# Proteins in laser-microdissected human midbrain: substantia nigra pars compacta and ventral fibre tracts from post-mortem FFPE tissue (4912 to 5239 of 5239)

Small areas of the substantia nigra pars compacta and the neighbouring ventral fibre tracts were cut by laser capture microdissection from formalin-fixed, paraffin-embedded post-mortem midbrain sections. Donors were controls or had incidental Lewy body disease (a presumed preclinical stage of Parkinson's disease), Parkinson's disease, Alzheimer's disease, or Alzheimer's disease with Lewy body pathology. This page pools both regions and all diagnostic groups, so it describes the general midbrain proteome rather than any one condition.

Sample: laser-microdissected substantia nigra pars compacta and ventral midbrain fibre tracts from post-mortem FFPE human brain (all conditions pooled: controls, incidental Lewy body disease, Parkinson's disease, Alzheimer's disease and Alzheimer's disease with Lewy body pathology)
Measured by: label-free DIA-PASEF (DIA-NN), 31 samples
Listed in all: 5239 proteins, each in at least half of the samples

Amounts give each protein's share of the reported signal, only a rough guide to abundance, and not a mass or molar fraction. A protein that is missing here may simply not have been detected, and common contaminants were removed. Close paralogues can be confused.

Rank	Symbol	Description	Share (ppm)
4912	IK	Protein Red	11
4913	KIT	Mast/stem cell growth factor receptor Kit	11
4914	PIK3C2B	Phosphatidylinositol 4-phosphate 3-kinase C2 domain-containing subunit beta	11
4915	HOMER3	Homer protein homolog 3	11
4916	NAA50	N-alpha-acetyltransferase 50	11
4917	TBC1D23	TBC1 domain family member 23	11
4918	TBC1D1	TBC1 domain family member 1	11
4919	ADCK5	Uncharacterized aarF domain-containing protein kinase 5	11
4920	SDHAF2	Succinate dehydrogenase assembly factor 2, mitochondrial	11
4921	RASL12	Ras-like protein family member 12	11
4922	ETNPPL	Ethanolamine-phosphate phospho-lyase	11
4923	QPCT	Glutaminyl-peptide cyclotransferase	11
4924	MMACHC	Cyanocobalamin reductase / alkylcobalamin dealkylase	11
4925	PPP1R14C	Protein phosphatase 1 regulatory subunit 14C	11
4926	GPR155	Lysosomal cholesterol signaling protein	11
4927	CA4	Carbonic anhydrase 4	11
4928	SRA1	Steroid receptor RNA activator 1	11
4929	DPH1	2-(3-amino-3-carboxypropyl)histidine synthase subunit 1	11
4930	TRPM4	Transient receptor potential cation channel subfamily M member 4	11
4931	TFE3	Transcription factor E3	11
4932	DNAJC10	DnaJ homolog subfamily C member 10	11
4933	ACOX3	Peroxisomal acyl-coenzyme A oxidase 3	11
4934	APIP	Methylthioribulose-1-phosphate dehydratase	11
4935	UBA2	SUMO-activating enzyme subunit 2	11
4936	ZDHHC17	Palmitoyltransferase ZDHHC17	11
4937	THEM4	Acyl-coenzyme A thioesterase THEM4	11
4938	LONP2	Lon protease homolog 2, peroxisomal	11
4939	TRMT1	tRNA (guanine(26)-N(2))-dimethyltransferase	11
4940	FCHSD1	F-BAR and double SH3 domains protein 1	11
4941	MRPS18B	Small ribosomal subunit protein mS40	11
4942	CAMLG	Guided entry of tail-anchored proteins factor CAMLG	11
4943	RGL2	Ral guanine nucleotide dissociation stimulator-like 2	11
4944	EXOSC5	Exosome complex component RRP46	11
4945	TRMU	Mitochondrial tRNA-specific 2-thiouridylase 1	11
4946	SPATS2L	SPATS2-like protein	11
4947	LDHAL6A	L-lactate dehydrogenase A-like 6A	11
4948	DRAP1	Dr1-associated corepressor	11
4949	PDZD2	PDZ domain-containing protein 2	11
4950	SLC6A4	Sodium-dependent serotonin transporter	11
4951	PIK3C2A	Phosphatidylinositol 4-phosphate 3-kinase C2 domain-containing subunit alpha	11
4952	C17orf75	Protein Njmu-R1	11
4953	DGKH	Diacylglycerol kinase eta	10
4954	BPIFA1	BPI fold-containing family A member 1	10
4955	MAPK4	Mitogen-activated protein kinase 4	10
4956	PRRC2A	Protein PRRC2A	10
4957	ARMCX1	Armadillo repeat-containing X-linked protein 1	10
4958	CHADL	Chondroadherin-like protein	10
4959	HOMER1	Homer protein homolog 1	10
4960	MRPL9	Large ribosomal subunit protein bL9m	10
4961	NECTIN2	Nectin-2	10
4962	CSF1R	Macrophage colony-stimulating factor 1 receptor	10
4963	PIK3CB	Phosphatidylinositol 4,5-bisphosphate 3-kinase catalytic subunit beta isoform	10
4964	CYBC1	Cytochrome b-245 chaperone 1	10
4965	EPHX4	Epoxide hydrolase 4	10
4966	FAM221A	Protein FAM221A	10
4967	ARFGAP3	ADP-ribosylation factor GTPase-activating protein 3	10
4968	GPR101	Probable G-protein coupled receptor 101	10
4969	NUDT1	Oxidized purine nucleoside triphosphate hydrolase	10
4970	SLC2A6	Solute carrier family 2, facilitated glucose transporter member 6	10
4971	DGKI	Diacylglycerol kinase iota	10
4972	GTPBP3	5-taurinomethyluridine-[tRNA] synthase subunit GTPB3, mitochondrial	10
4973	GRM8	Metabotropic glutamate receptor 8	10
4974	ANPEP	Aminopeptidase N	10
4975	ADCY3	Adenylate cyclase type 3	10
4976	ARRDC1	Arrestin domain-containing protein 1	10
4977	ADARB2	Double-stranded RNA-specific editase B2	10
4978	FBXL15	F-box/LRR-repeat protein 15	10
4979	ERICH3	Glutamate-rich protein 3	10
4980	RAB3IP	Rab-3A-interacting protein	10
4981	KIF3C	Kinesin-like protein KIF3C	10
4982	APOA4	Apolipoprotein A-IV	10
4983	TIAM1	Rho guanine nucleotide exchange factor TIAM1	10
4984	ARMCX2	Armadillo repeat-containing X-linked protein 2	10
4985	IFI16	Gamma-interferon-inducible protein 16	10
4986	DYM	Dymeclin	10
4987	DPH2	2-(3-amino-3-carboxypropyl)histidine synthase subunit 2	10
4988	IL36G	Interleukin-36 gamma	10
4989	SH3RF1	E3 ubiquitin-protein ligase SH3RF1	10
4990	TRMT112	Multifunctional methyltransferase subunit TRM112-like protein	10
4991	NEU2	Sialidase-2	10
4992	SERPINF1	Pigment epithelium-derived factor	9.9
4993	CSTF3	Cleavage stimulation factor subunit 3	9.9
4994	SYTL5	Synaptotagmin-like protein 5	9.8
4995	NUP62	Nuclear pore glycoprotein p62	9.8
4996	PTGIS	Prostacyclin synthase	9.8
4997	THUMPD3	tRNA (guanine(6)-N(2))-methyltransferase THUMP3	9.8
4998	CFAP410	Cilia- and flagella-associated protein 410	9.8
4999	RPAP3	RNA polymerase II-associated protein 3	9.7
5000	RNF146	E3 ubiquitin-protein ligase RNF146	9.7
5001	RNF34	E3 ubiquitin-protein ligase RNF34	9.7
5002	LURAP1	Leucine rich adaptor protein 1	9.6
5003	KXD1	KxDL motif-containing protein 1	9.6
5004	SLC4A7	Sodium bicarbonate cotransporter 3	9.6
5005	BET1	BET1 homolog	9.6
5006	SLC35B2	Adenosine 3'-phospho 5'-phosphosulfate transporter 1	9.6
5007	SNX32	Sorting nexin-32	9.6
5008	CNTN5	Contactin-5	9.5
5009	KPNA2	Importin subunit alpha-1	9.5
5010	BLTP3B	Bridge-like lipid transfer protein family member 3B	9.5
5011	PCDHAC2	Protocadherin alpha-C2	9.5
5012	TBC1D12	TBC1 domain family member 12	9.5
5013	RASA4B/RASA4	Ras GTPase-activating protein 4B	9.5
5014	MRPS6	Small ribosomal subunit protein bS6m	9.5
5015	EHBP1	EH domain-binding protein 1	9.5
5016	PNMA2	Paraneoplastic antigen Ma2	9.5
5017	ANAPC5	Anaphase-promoting complex subunit 5	9.5
5018	ERCC4	DNA repair endonuclease XPF	9.5
5019	FBN1	Fibrillin-1	9.5
5020	STXBP2	Syntaxin-binding protein 2	9.4
5021	MAN1C1	Mannosyl-oligosaccharide 1,2-alpha-mannosidase IC	9.4
5022	AKAP7	A-kinase anchor protein 7 isoform gamma	9.4
5023	PRORP	Mitochondrial ribonuclease P catalytic subunit	9.4
5024	FAR1	Fatty acyl-CoA reductase 1	9.4
5025	GABRB3	Gamma-aminobutyric acid receptor subunit beta-3	9.4
5026	SCN3A	Sodium channel protein type 3 subunit alpha	9.4
5027	PLPPR4	Phospholipid phosphatase-related protein type 4	9.4
5028	SLC8A3	Sodium/calcium exchanger 3	9.4
5029	AASS	Alpha-aminoadipic semialdehyde synthase, mitochondrial	9.4
5030	KCNA5	Potassium voltage-gated channel subfamily A member 5	9.4
5031	SZT2	KICSTOR complex protein SZT2	9.3
5032	SYTL4	Synaptotagmin-like protein 4	9.3
5033	TTC39C	Tetratricopeptide repeat protein 39C	9.3
5034	ANKS1A	Ankyrin repeat and SAM domain-containing protein 1A	9.3
5035	PAPSS2	Bifunctional 3'-phosphoadenosine 5'-phosphosulfate synthase 2	9.3
5036	MRPL40	Large ribosomal subunit protein mL40	9.3
5037	MAPK11	Mitogen-activated protein kinase 11	9.3
5038	SARAF	Store-operated calcium entry-associated regulatory factor	9.3
5039	SRSF5	Serine/arginine-rich splicing factor 5	9.2
5040	NXN	Nucleoredoxin	9.2
5041	MCF2L2	Probable guanine nucleotide exchange factor MCF2L2	9.2
5042	PDCL3	Phosducin-like protein 3	9.2
5043	INPPL1	Phosphatidylinositol 3,4,5-trisphosphate 5-phosphatase 2	9.2
5044	CLDN5	Claudin-5	9.2
5045	SUN1	SUN domain-containing protein 1	9.1
5046	GALNT16	Polypeptide N-acetylgalactosaminyltransferase 16	9.1
5047	LAMTOR5	Ragulator complex protein LAMTOR5	9.1
5048	CKMT2	Creatine kinase S-type, mitochondrial	9.1
5049	PDS5B	Sister chromatid cohesion protein PDS5 homolog B	9.1
5050	HIKESHI	Protein Hikeshi	9.1
5051	PUM1	Pumilio homolog 1	9
5052	ANP32E	Acidic leucine-rich nuclear phosphoprotein 32 family member E	9
5053	LRRC8B	Volume-regulated anion channel subunit LRRC8B	9
5054	NCBP1	Nuclear cap-binding protein subunit 1	9
5055	THBS4	Thrombospondin-4	8.9
5056	DNASE1L1	Deoxyribonuclease-1-like 1	8.9
5057	RBM4	RNA-binding protein 4	8.9
5058	ANKRD44	Serine/threonine-protein phosphatase 6 regulatory ankyrin repeat subunit B	8.9
5059	PUSL1	tRNA pseudouridine synthase-like 1	8.9
5060	IFT140	Intraflagellar transport protein 140 homolog	8.9
5061	SRSF11	Serine/arginine-rich splicing factor 11	8.9
5062	TTC9B	Tetratricopeptide repeat protein 9B	8.9
5063	IL1RAPL1	Interleukin-1 receptor accessory protein-like 1	8.9
5064	PROS1	Vitamin K-dependent protein S	8.8
5065	UNC80	Protein unc-80 homolog	8.8
5066	B3GLCT	Beta-1,3-glucosyltransferase	8.8
5067	DNAAF5	Dynein axonemal assembly factor 5	8.8
5068	PLXNC1	Plexin-C1	8.8
5069	VAV2	Guanine nucleotide exchange factor VAV2	8.7
5070	LUC7L	Putative RNA-binding protein Luc7-like 1	8.7
5071	JAKMIP2	Janus kinase and microtubule-interacting protein 2	8.7
5072	SLC27A6	Long-chain fatty acid transport protein 6	8.7
5073	SDR9C7	Short-chain dehydrogenase/reductase family 9C member 7	8.7
5074	RASAL2	Ras GTPase-activating protein nGAP	8.6
5075	TTC21B	Tetratricopeptide repeat protein 21B	8.6
5076	TIMP2	Metalloproteinase inhibitor 2	8.6
5077	TNFRSF21	Tumor necrosis factor receptor superfamily member 21	8.6
5078	SEC24A	Protein transport protein Sec24A	8.5
5079	OSBP2	Oxysterol-binding protein 2	8.5
5080	GRIA4	Glutamate receptor 4	8.5
5081	XKR4	XK-related protein 4	8.4
5082	COMMD1	COMM domain-containing protein 1	8.4
5083	SNRPB2	U2 small nuclear ribonucleoprotein B''	8.4
5084	DDX18	ATP-dependent RNA helicase DDX18	8.4
5085	THAP4	Peroxynitrite isomerase THAP4	8.4
5086	MMRN2	Multimerin-2	8.4
5087	CRELD1	Protein disulfide isomerase CRELD1	8.4
5088	COL22A1	Collagen alpha-1(XXII) chain	8.4
5089	CTSL	Procathepsin L	8.3
5090	MRPL20	Large ribosomal subunit protein bL20m	8.3
5091	ELN	Elastin	8.3
5092	RFFL	E3 ubiquitin-protein ligase rififylin	8.3
5093	TCOF1	Treacle protein	8.3
5094	MYBBP1A	Myb-binding protein 1A	8.3
5095	CDC23	Cell division cycle protein 23 homolog	8.2
5096	NUDT10	Diphosphoinositol polyphosphate phosphohydrolase 3-alpha	8.2
5097	HEATR6	HEAT repeat-containing protein 6	8.2
5098	PNPLA4	Patatin-like phospholipase domain-containing protein 4	8.2
5099	ATP2A3	Sarcoplasmic/endoplasmic reticulum calcium ATPase 3	8.1
5100	RALYL	RNA-binding Raly-like protein	8.1
5101	CHTOP	Chromatin target of PRMT1 protein	8.1
5102	GPRIN3	G protein-regulated inducer of neurite outgrowth 3	8.1
5103	OGN	Mimecan	8.1
5104	SHANK1	SH3 and multiple ankyrin repeat domains protein 1	8.1
5105	TAC3	Tachykinin-3	8.1
5106	COG2	Conserved oligomeric Golgi complex subunit 2	8
5107	WWP1	NEDD4-like E3 ubiquitin-protein ligase WWP1	8
5108	MANF	Mesencephalic astrocyte-derived neurotrophic factor	7.9
5109	CACNG8	Voltage-dependent calcium channel gamma-8 subunit	7.9
5110	SNRNP40	U5 small nuclear ribonucleoprotein 40 kDa protein	7.9
5111	C2orf69	Mitochondrial protein C2orf69	7.8
5112	EFEMP1	EGF-containing fibulin-like extracellular matrix protein 1	7.8
5113	LBR	Delta(14)-sterol reductase LBR	7.8
5114	SIPA1L2	Signal-induced proliferation-associated 1-like protein 2	7.8
5115	ISG15	Ubiquitin-like protein ISG15	7.7
5116	PMCH	Pro-MCH	7.7
5117	SAMD4B	Protein Smaug homolog 2	7.7
5118	SAP18	Histone deacetylase complex subunit SAP18	7.7
5119	UBE4B	Ubiquitin conjugation factor E4 B	7.6
5120	EIF4EBP2	Eukaryotic translation initiation factor 4E-binding protein 2	7.6
5121	XPO6	Exportin-6	7.6
5122	PKIA	cAMP-dependent protein kinase inhibitor alpha	7.6
5123	NYAP2	Neuronal tyrosine-phosphorylated phosphoinositide-3-kinase adapter 2	7.6
5124	SLC6A15	Sodium-dependent neutral amino acid transporter B(0)AT2	7.6
5125	SYNPO2	Synaptopodin-2	7.5
5126	CELSR2	Cadherin EGF LAG seven-pass G-type receptor 2	7.5
5127	PTPRK	Receptor-type tyrosine-protein phosphatase kappa	7.5
5128	CELF2	CUGBP Elav-like family member 2	7.5
5129	RB1CC1	RB1-inducible coiled-coil protein 1	7.5
5130	DENND5B	DENN domain-containing protein 5B	7.5
5131	ACBD6	Acyl-CoA-binding domain-containing protein 6	7.4
5132	GJB6	Gap junction beta-6 protein	7.4
5133	CDV3	Protein CDV3 homolog	7.4
5134	SARDH	Sarcosine dehydrogenase, mitochondrial	7.4
5135	FBP1	Fructose-1,6-bisphosphatase 1	7.4
5136	VPS9D1	VPS9 domain-containing protein 1	7.4
5137	LRRC75A	Leucine-rich repeat-containing protein 75A	7.4
5138	GTDC1	tRNA-queuosine alpha-mannosyltransferase	7.3
5139	MAGI3	Membrane-associated guanylate kinase, WW and PDZ domain-containing protein 3	7.3
5140	MB21D2	Nucleotidyltransferase MB21D2	7.3
5141	DENND4C	DENN domain-containing protein 4C	7.2
5142	COBL	Protein cordon-bleu	7.2
5143	PAPLN	Papilin	7.2
5144	MTRF1L	Peptide chain release factor 1-like, mitochondrial	7.2
5145	RPS15	Small ribosomal subunit protein uS19	7.1
5146	TGOLN2	Trans-Golgi network integral membrane protein 2	7.1
5147	ARHGEF10	Rho guanine nucleotide exchange factor 10	7.1
5148	MDGA2	MAM domain-containing glycosylphosphatidylinositol anchor protein 2	7
5149	STRIP2	Striatin-interacting protein 2	6.9
5150	CA3	Carbonic anhydrase 3	6.8
5151	SUMO1	Small ubiquitin-related modifier 1	6.8
5152	SCAP	Sterol regulatory element-binding protein cleavage-activating protein	6.8
5153	ANAPC1	Anaphase-promoting complex subunit 1	6.8
5154	NUP133	Nuclear pore complex protein Nup133	6.8
5155	MRPL45	Large ribosomal subunit protein mL45	6.7
5156	LRRC1	Leucine-rich repeat-containing protein 1	6.6
5157	GFRA1	GDNF family receptor alpha-1	6.6
5158	BLOC1S3	Biogenesis of lysosome-related organelles complex 1 subunit 3	6.5
5159	GSTM4	Glutathione S-transferase Mu 4	6.5
5160	WDR20	WD repeat-containing protein 20	6.5
5161	CNPY3	Protein canopy homolog 3	6.4
5162	GLRA3	Glycine receptor subunit alpha-3	6.4
5163	SLC5A3	Sodium/myo-inositol cotransporter	6.4
5164	TMEM128	Transmembrane protein 128	6.4
5165	SGSM2	Small G protein signaling modulator 2	6.4
5166	DYNLT1	Dynein light chain Tctex-type 1	6.4
5167	LANCL3	LanC-like protein 3	6.4
5168	AFTPH	Aftiphilin	6.3
5169	MUSTN1	Musculoskeletal embryonic nuclear protein 1	6.3
5170	MTPAP	Poly(A) RNA polymerase, mitochondrial	6
5171	ERAP2	Endoplasmic reticulum aminopeptidase 2	6
5172	NPTXR	Neuronal pentraxin receptor	6
5173	PTPDC1	Protein tyrosine phosphatase domain-containing protein 1	6
5174	NUP85	Nuclear pore complex protein Nup85	6
5175	RPL36AL	Ribosomal protein eL42-like	5.9
5176	NTN1	Netrin-1	5.9
5177	EFR3A	Protein EFR3 homolog A	5.8
5178	GPR37L1	G-protein coupled receptor 37-like 1	5.8
5179	SESN3	Sestrin-3	5.8
5180	AEBP1	Adipocyte enhancer-binding protein 1	5.8
5181	HAGHL	Hydroxyacylglutathione hydrolase-like protein	5.8
5182	PRKD1	Serine/threonine-protein kinase D1	5.7
5183	ZFYVE27	Protrudin	5.7
5184	PRR4	Proline-rich protein 4	5.7
5185	LRP1B	Low-density lipoprotein receptor-related protein 1B	5.6
5186	NMNAT3	Nicotinamide/nicotinic acid mononucleotide adenylyltransferase 3	5.6
5187	SDK2	Protein sidekick-2	5.6
5188	VPS37B	Vacuolar protein sorting-associated protein 37B	5.5
5189	MTRES1	Mitochondrial transcription rescue factor 1	5.5
5190	SLC25A29	Mitochondrial basic amino acids transporter	5.5
5191	BCAP29	B-cell receptor-associated protein 29	5.4
5192	SH3BP5L	SH3 domain-binding protein 5-like	5.4
5193	H1-1	Histone H1.1	5.3
5194	NT5DC2	5'-nucleotidase domain-containing protein 2	5.3
5195	PCNX3	Pecanex-like protein 3	5.2
5196	FAT3	Protocadherin Fat 3	5.1
5197	OTULIN	Ubiquitin thioesterase otulin	5.1
5198	REM2	GTP-binding protein REM 2	5
5199	CACNB2	Voltage-dependent L-type calcium channel subunit beta-2	5
5200	PODXL2	Podocalyxin-like protein 2	5
5201	TIMM29	Mitochondrial import inner membrane translocase subunit Tim29	4.8
5202	BAD	Bcl2-associated agonist of cell death	4.8
5203	MUCL1	Mucin-like protein 1	4.8
5204	BICD2	Protein bicaudal D homolog 2	4.7
5205	XPO5	Exportin-5	4.6
5206	MPZL1	Myelin protein zero-like protein 1	4.5
5207	LRRC4C	Leucine-rich repeat-containing protein 4C	4.5
5208	LARP4B	La-related protein 4B	4.5
5209	PSMG2	Proteasome assembly chaperone 2	4.5
5210	CENPV	Centromere protein V	4.3
5211	BRINP2	BMP/retinoic acid-inducible neural-specific protein 2	4.2
5212	PYCR1	Pyrroline-5-carboxylate reductase 1, mitochondrial	4.2
5213	UNG	Uracil-DNA glycosylase	4.1
5214	SCGN	Secretagogin	4.1
5215	MMP9	Matrix metalloproteinase-9	4.1
5216	SRSF4	Serine/arginine-rich splicing factor 4	4
5217	MTO1	5-taurinomethyluridine-[tRNA] synthase subunit MTO1, mitochondrial	3.9
5218	SART1	U4/U6.U5 tri-snRNP-associated protein 1	3.9
5219	CPNE8	Copine-8	3.9
5220	NTS	Neurotensin/neuromedin N	3.9
5221	HDDC3	Guanosine-3',5'-bis(diphosphate) 3'-pyrophosphohydrolase MESH1	3.8
5222	PJA2	E3 ubiquitin-protein ligase Praja-2	3.8
5223	GDPD2	Glycerophosphoinositol inositolphosphodiesterase GDPD2	3.8
5224	SYK	Tyrosine-protein kinase SYK	3.8
5225	DOP1A	Protein DOP1A	3.7
5226	VPS37A	Vacuolar protein sorting-associated protein 37A	3.6
5227	PTPRO	Receptor-type tyrosine-protein phosphatase O	3.5
5228	RIMOC1	RAB7A-interacting MON1-CCZ1 complex subunit 1	3.4
5229	RHOQ	Rho-related GTP-binding protein RhoQ	3
5230	NAT10	RNA cytidine acetyltransferase	3
5231	SLC12A7	Solute carrier family 12 member 7	2.9
5232	SNN	Stannin	2.9
5233	BNIP3	BCL2/adenovirus E1B 19 kDa protein-interacting protein 3	2.7
5234	NGEF	Ephexin-1	2.6
5235	WBP1L	WW domain binding protein 1-like	2.2
5236	CGREF1	Cell growth regulator with EF hand domain protein 1	2.1
5237	PEX19	Peroxisomal biogenesis factor 19	2
5238	SEMG1	Semenogelin-1	1.6
5239	NOLC1	Nucleolar and coiled-body phosphoprotein 1	0.47